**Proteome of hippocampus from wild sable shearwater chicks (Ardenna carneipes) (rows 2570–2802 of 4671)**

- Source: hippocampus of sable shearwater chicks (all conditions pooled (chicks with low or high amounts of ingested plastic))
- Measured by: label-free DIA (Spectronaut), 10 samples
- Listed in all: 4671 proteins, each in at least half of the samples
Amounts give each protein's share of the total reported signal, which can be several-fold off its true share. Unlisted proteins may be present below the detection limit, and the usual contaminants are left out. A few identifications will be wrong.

id,description,share (ppm)
XP_009576114.1,"ankyrin-3-like, partial",37
XP_009570933.1,"myotubularin-related protein 14, partial",37
KFW10351.1,"hypothetical protein N327_05230, partial",37
XP_009581268.1,"1-phosphatidylinositol 4,5-bisphosphate phosphodiesterase delta-1-like",37
XP_009582197.1,"plasma membrane calcium-transporting ATPase 1-like, partial",37
XP_009580382.1,protein Red,37
KFW11399.1,"Ran-specific GTPase-activating protein, partial",37
KFV96795.1,CUGBP Elav-like family member 1,37
XP_009571757.1,PERQ amino acid-rich with GYF domain-containing protein 2,37
KFW03409.1,"WASH complex subunit 7, partial",37
XP_009585723.1,"serum deprivation-response protein, partial",37
XP_009581698.1,mitochondrial ribonuclease P protein 1,37
XP_009577285.1,"dedicator of cytokinesis protein 4, partial",37
KFW03622.1,"ADP-ribosylation factor-like 6-interacting protein 1, partial",37
XP_009578146.1,"transient receptor potential cation channel subfamily M member 3-like, partial",37
KFW05968.1,"Nucleosome assembly protein 1-like 4, partial",37
KFV91498.1,"Retinol-binding protein 5, partial",37
KFW06176.1,"Glycylpeptide N-tetradecanoyltransferase 1, partial",37
XP_009572254.1,cysteine and glycine-rich protein 1 isoform X1,37
KFV88943.1,"hypothetical protein N327_05537, partial",37
XP_009579614.1,"39S ribosomal protein L12, mitochondrial, partial",37
KFW10770.1,"Transcriptional regulator ATRX, partial",37
KFW11611.1,"Tryptophan 5-hydroxylase 2, partial",37
KFV88948.1,Sodium channel subunit beta-3,37
XP_009570888.1,"disco-interacting protein 2 homolog C-like, partial",37
KFW00903.1,"Rho GTPase-activating protein 5, partial",37
XP_009579958.1,"vacuolar protein sorting-associated protein 13C, partial",36
KFV90691.1,Sodium-dependent phosphate transporter 2,36
XP_009582142.1,"striatin-interacting protein 1, partial",36
XP_009571441.1,"histone deacetylase 4, partial",36
XP_009572523.1,"ras-specific guanine nucleotide-releasing factor 2-like, partial",36
KFV89329.1,"Brefeldin A-inhibited guanine nucleotide-exchange protein 1, partial",36
KFW07673.1,"Arf-GAP with SH3 domain, ANK repeat and PH domain-containing protein 2, partial",36
KFW11799.1,"GMP reductase 1, partial",36
KFW03663.1,"hypothetical protein N327_09343, partial",36
KFW01159.1,"hypothetical protein N327_10265, partial",36
KFV99915.1,"Diacylglycerol kinase delta, partial",36
XP_009574912.1,asparagine synthetase,36
XP_009583295.1,"neuroendocrine convertase 2-like, partial",36
XP_009571059.1,"microtubule-actin cross-linking factor 1-like, partial",36
XP_009574910.1,rab-3A-interacting protein,36
XP_009574132.1,"26S proteasome non-ATPase regulatory subunit 13, partial",36
XP_009578379.1,"diacylglycerol kinase eta-like, partial",36
XP_009582334.1,triple functional domain protein-like,36
XP_009577274.1,"unconventional myosin-XVIIIa, partial",36
XP_009578080.1,"LOW QUALITY PROTEIN: epiplakin-like, partial",36
KFW01272.1,"Tyrosine-protein phosphatase non-receptor type 5, partial",36
KFV93972.1,"COP9 signalosome complex subunit 4, partial",36
XP_009575387.1,villin-1-like,36
KFV93804.1,"ADP-ribosylation factor-like 15, partial",36
XP_009578550.1,"small G protein signaling modulator 1, partial",36
XP_009574929.1,"kinesin-like protein KIF16B, partial",36
KFV93274.1,"Elongation factor 1-beta, partial",36
XP_009582113.1,"leucine-rich repeat protein SHOC-2-like, partial",36
XP_009579617.1,adenylate cyclase type 8-like,36
XP_009571794.1,NLR family member X1,36
KFV99265.1,"Kinase D-interacting substrate of 220 kDa, partial",36
KFV91367.1,"hypothetical protein N327_01460, partial",36
KFV91523.1,"ATP synthase mitochondrial F1 complex assembly factor 2, partial",36
XP_009573813.1,ELAV-like protein 4 isoform X4,36
XP_009584311.1,ubiquitin carboxyl-terminal hydrolase 24,36
KFV90567.1,"hypothetical protein N327_07512, partial",36
KFW02569.1,"Latrophilin-2, partial",36
XP_009582371.1,syntenin-1 isoform X1,36
KFV94912.1,"hypothetical protein N327_11558, partial",36
KFV95157.1,"Dihydrofolate reductase, partial",36
KFW03447.1,"Phosphofurin acidic cluster sorting protein 2, partial",36
XP_009571060.1,"glutamate receptor 3-like, partial",36
KFV89916.1,"UPF0553 protein C9orf64, partial",36
KFW05152.1,Acyl-protein thioesterase 2,35
XP_009579082.1,"replication factor C subunit 1-like, partial",35
XP_009584646.1,"inositol polyphosphate 5-phosphatase OCRL-1-like, partial",35
XP_009574561.1,"LOW QUALITY PROTEIN: prolow-density lipoprotein receptor-related protein 1, partial",35
KFV98257.1,"Glutamate receptor-interacting protein 1, partial",35
KFW03026.1,"Disco-interacting protein 2 B, partial",35
KFW01932.1,"Endothelin B receptor-like 2, partial",35
KFV92205.1,"hypothetical protein N327_07680, partial",35
XP_009575314.1,LOW QUALITY PROTEIN: E3 ubiquitin-protein ligase CBL,35
XP_009583421.1,"39S ribosomal protein L34, mitochondrial, partial",35
KFV91338.1,"NHP2-like 1, partial",35
XP_009578524.1,"syntaxin-binding protein 5-like, partial",35
XP_009579636.1,integrin alpha-6,35
KFV91466.1,"Zinc finger CCCH domain-containing protein 15, partial",35
XP_009585490.1,"glutamate receptor ionotropic, NMDA 2A, partial",35
KFW00816.1,Prostaglandin reductase 1,35
XP_009571459.1,"proteasome subunit alpha type-5, partial",35
KFV94143.1,"Atlastin-2, partial",35
KFV89464.1,Rab5 GDP/GTP exchange factor,35
KFV96807.1,Potassium voltage-gated channel subfamily D member 2,35
KFW09421.1,"Protein O-linked-mannose beta-1,4-N-acetylglucosaminyltransferase 2",35
XP_009571931.1,sphingosine 1-phosphate receptor 1,35
KFV95403.1,"SUMO-activating enzyme subunit 2, partial",35
KFV89511.1,"Phosphatidylinositol 3-kinase regulatory subunit alpha, partial",35
KFW04794.1,Monocarboxylate transporter 4,35
XP_009575505.1,LOW QUALITY PROTEIN: zinc finger MIZ domain-containing protein 1-like,35
KFW04698.1,"Tubby protein, partial",35
KFV89471.1,"Guanine nucleotide-binding protein subunit alpha-13, partial",34
KFV94155.1,"Protein FAM98B, partial",34
KFV92960.1,"Cyclin-Y, partial",34
XP_009577541.1,oxysterol-binding protein-related protein 6 isoform X1,34
XP_009579372.1,"exocyst complex component 4, partial",34
KFW06034.1,"Ragulator complex protein LAMTOR3, partial",34
XP_009581586.1,"spermatogenesis-associated protein 20, partial",34
XP_009578304.1,"disco-interacting protein 2 homolog C, partial",34
XP_009580941.1,"breakpoint cluster region protein, partial",34
XP_009579196.1,"acetoacetyl-CoA synthetase, partial",34
KFW06569.1,"LIM and calponin homology domains-containing protein 1, partial",34
KFW10784.1,"Amyloid beta A4 precursor protein-binding family A member 2, partial",34
KFV91537.1,"Neuroblast differentiation-associated protein AHNAK, partial",34
XP_009573538.1,tripeptidyl-peptidase 2,34
XP_009580947.1,"peptidyl-prolyl cis-trans isomerase FKBP5-like, partial",34
KFW10825.1,"Sulfotransferase 4A1, partial",34
XP_009579264.1,"bifunctional protein NCOAT, partial",34
KFW03359.1,CCR4-NOT transcription complex subunit 1,34
KFV91820.1,Chromatin target of PRMT1 protein,34
XP_009576743.1,GDP-L-fucose synthase,34
KFW04459.1,"Ubiquinol-cytochrome c reductase complex chaperone CBP3, partial",34
XP_009573173.1,"chitinase domain-containing protein 1-like, partial",34
XP_009582035.1,"ATP-binding cassette sub-family A member 3, partial",34
KFV94012.1,"SCY1-like 2, partial",34
XP_009586011.1,coiled-coil domain-containing protein 25,34
XP_009581154.1,"UV radiation resistance-associated gene protein, partial",34
XP_009584108.1,"rap guanine nucleotide exchange factor 4-like, partial",34
XP_009582143.1,"dihydropyrimidinase-related protein 4-like, partial",34
KFV89524.1,"Phosphatidylinositol 3-kinase catalytic subunit type 3, partial",34
XP_009574160.1,"elongation factor G, mitochondrial {ECO:0000255",34
KFV97947.1,"Down syndrome critical region protein 3, partial",34
XP_009572611.1,"peptidyl-prolyl cis-trans isomerase FKBP8-like, partial",34
XP_009583871.1,"exocyst complex component 6B-like, partial",34
KFW08051.1,"Maleylacetoacetate isomerase, partial",34
KFW10928.1,"Leucine-rich repeat serine/threonine-protein kinase 1, partial",34
XP_009571778.1,"39S ribosomal protein L16, mitochondrial, partial",34
XP_009575925.1,casein kinase I isoform delta isoform X1,34
XP_009570541.1,"prenylcysteine oxidase 1, partial",34
XP_009571408.1,"paraspeckle component 1-like, partial",34
XP_009583602.1,"myosin phosphatase Rho-interacting protein-like, partial",34
XP_009581978.1,"nucleolar RNA helicase 2-like, partial",34
XP_009574473.1,"protocadherin gamma-A7-like, partial",33
XP_009572781.1,"lactation elevated protein 1-like, partial",33
KFW01612.1,"Abelson tyrosine-protein kinase 2, partial",33
XP_009572559.1,semaphorin-7A,33
KFV93695.1,"Beta-hexosaminidase subunit beta, partial",33
XP_009583425.1,"LOW QUALITY PROTEIN: oxysterol-binding protein-related protein 2-like, partial",33
XP_009583518.1,"diacylglycerol kinase delta-like, partial",33
KFW11703.1,"RNA binding protein fox-1 1, partial",33
XP_009579156.1,"LOW QUALITY PROTEIN: peroxisomal acyl-coenzyme A oxidase 1-like, partial",33
XP_009582450.1,"MAP/microtubule affinity-regulating kinase 3-like, partial",33
XP_009571398.1,"beta-glucuronidase-like, partial",33
KFV94799.1,Coiled-coil domain-containing protein 127,33
KFV89401.1,"THUMP domain-containing protein 1, partial",33
XP_009581121.1,"ankyrin repeat and fibronectin type-III domain-containing protein 1-like, partial",33
XP_009579167.1,"protein spire homolog 1-like, partial",33
KFV89500.1,Ras-related protein Rab-9A,33
XP_009585816.1,"microtubule-associated serine/threonine-protein kinase 3, partial",33
KFV90779.1,"CDGSH iron-sulfur domain-containing protein 2, partial",33
KFV89760.1,Leucine-rich repeat-containing protein 4C,33
KFV89082.1,"hypothetical protein N327_09507, partial",33
KFV94475.1,"ADP-ribosylation factor GTPase-activating protein 2, partial",33
KFV90569.1,"Polymerase I and transcript release factor, partial",33
XP_009573026.1,"coatomer subunit beta-like, partial",33
KFV89153.1,"Dynactin subunit 3, partial",33
XP_009570578.1,GRAM domain-containing protein 1B isoform X1,33
KFW07687.1,"Protein enabled, partial",33
XP_009580804.1,"tubulin polymerization-promoting protein family member 3-like, partial",33
XP_009584922.1,"2-oxoisovalerate dehydrogenase subunit beta, mitochondrial",33
XP_009579738.1,"LOW QUALITY PROTEIN: E3 ubiquitin-protein ligase HECW1, partial",33
XP_009580402.1,"pre-mRNA-processing factor 19, partial",33
KFW07085.1,"YTH domain family protein 2, partial",33
KFV91491.1,"Transmembrane protein 14C, partial",33
XP_009584742.1,myosin-11-like,33
KFW05692.1,Heme oxygenase 2,33
XP_009581877.1,"cyclin-G-associated kinase, partial",33
KFV98832.1,"LYR motif-containing protein 5, partial",33
XP_009584585.1,"protein AHNAK2-like, partial",32
KFV91026.1,"Coiled-coil domain-containing protein 51, partial",32
KFV89922.1,"Dynactin subunit 1, partial",32
KFV95563.1,"Protein MEMO1, partial",32
XP_009579187.1,"arf-GAP with SH3 domain, ANK repeat and PH domain-containing protein 1-like, partial",32
XP_009585169.1,synaptotagmin-like protein 2,32
KFW00598.1,"UPF0468 protein C16orf80, partial",32
KFV92967.1,"Coiled-coil domain-containing protein 173, partial",32
KFW06876.1,"UPF0444 transmembrane protein C12orf23, partial",32
KFW08465.1,"Fragile X mental retardation syndrome-related protein 1, partial",32
KFV96408.1,"Syntaxin-18, partial",32
KFV99590.1,"Phospholipase A-2-activating protein, partial",32
XP_009577764.1,tyrosine-protein phosphatase non-receptor type 1,32
KFV96985.1,"GPI transamidase component PIG-T, partial",32
KFV95409.1,"Myosin-3, partial",32
KFV89404.1,"TIP41-like, partial",32
XP_009576368.1,mitogen-activated protein kinase kinase kinase kinase 4,32
XP_009585606.1,"dystrophin-like, partial",32
XP_009571761.1,polypyrimidine tract-binding protein 1,32
XP_009579153.1,"protein-methionine sulfoxide oxidase MICAL3, partial",32
KFV92441.1,"Vacuolar-sorting protein SNF8, partial",32
XP_009581835.1,"SH3 and PX domain-containing protein 2B, partial",32
XP_009581662.1,"epsin-3-like, partial",32
KFV99240.1,"Trafficking protein particle complex subunit 9, partial",32
XP_009573702.1,ras-related protein Rab-8A isoform X1,32
KFV98006.1,"Oxysterol-binding protein-related protein 11, partial",32
KFW03084.1,"UDP-glucose 4-epimerase, partial",32
KFV91569.1,"hypothetical protein N327_02918, partial",32
KFW09385.1,Neuroserpin,32
XP_009583448.1,"latrophilin-3-like, partial",32
KFV90170.1,"Stathmin-3, partial",32
XP_009584313.1,LOW QUALITY PROTEIN: protocadherin-9,32
KFV90533.1,AP-1 complex subunit sigma-2,32
KFV96792.1,"hypothetical protein N327_01645, partial",32
KFW02298.1,"Inactive phospholipase C-like 1, partial",31
KFW01262.1,"Roundabout 2, partial",31
XP_009570382.1,"guanylate cyclase soluble subunit alpha-2-like, partial",31
KFW09056.1,"PEX5-related protein, partial",31
KFV93113.1,"26S protease regulatory subunit 6B, partial",31
KFW06174.1,"Betaine--homocysteine S-methyltransferase 1, partial",31
KFV89810.1,"Leucine-rich repeat-containing protein 7, partial",31
KFV99440.1,"Cyclin-Y-like 1-B, partial",31
KFW02558.1,"Ral GTPase-activating protein subunit beta, partial",31
XP_009571579.1,"F-box/WD repeat-containing protein 10-like, partial",31
XP_009580168.1,"FYVE, RhoGEF and PH domain-containing protein 3",31
XP_009570572.1,"hsp90 co-chaperone Cdc37, partial",31
XP_009570463.1,LOW QUALITY PROTEIN: phosphorylase b kinase regulatory subunit beta,31
QOD97296.1,NADH dehydrogenase subunit 5 (mitochondrion),31
XP_009578878.1,"phosphatidylinositide phosphatase SAC2-like, partial",31
KFV90039.1,"Signal recognition particle subunit SRP72, partial",31
KFW12113.1,"Programmed cell death protein 5, partial",31
KFV89150.1,"Protein TFG, partial",31
KFV97867.1,"Elongation factor 1-delta, partial",31
KFV89665.1,Protein BUD31,31
XP_009585022.1,"myotubularin-related protein 13-like, partial",31
KFV91464.1,"COP9 signalosome complex subunit 2, partial",31
XP_009577600.1,"AH receptor-interacting protein-like, partial",31
KFV99463.1,"Calpain small subunit 2, partial",31
KFV95844.1,"Syntaxin-binding protein 3, partial",31
KFW12296.1,LIM and senescent cell antigen-like-containing domain protein 1,31